Title: Gallus gallus ARPC2 Arp2/3 complex 34 kDa subunit

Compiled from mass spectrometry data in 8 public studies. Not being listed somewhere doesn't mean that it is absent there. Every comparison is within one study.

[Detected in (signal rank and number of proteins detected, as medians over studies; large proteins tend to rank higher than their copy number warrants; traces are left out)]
brain: rank 430 of 6300 (1 study)
chondrogenic micromass culture: rank 430 of 5900 (1 study)
DT40 cells: rank 670 of 5100 (2 studies, 600 to 730)
bursa of Fabricius (Gallus gallus with Reticuloendotheliosis virus): rank 700 of 5600 (1 study)
embryonic fibroblasts: rank 500 of 2300 (1 study)
midbrain: rank 920 of 5800 (1 study)
liver: rank 910 of 5300 (1 study)

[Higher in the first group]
day 15 vs day 1 of chondrogenic culture, in chondrogenic micromass cultures from chicken embryonic limb bud chondroprogenitor cells: 2.6-fold (n=3)
day 6 vs day 1 of chondrogenic culture, in chondrogenic micromass cultures from chicken embryonic limb bud chondroprogenitor cells: 2-fold (n=3)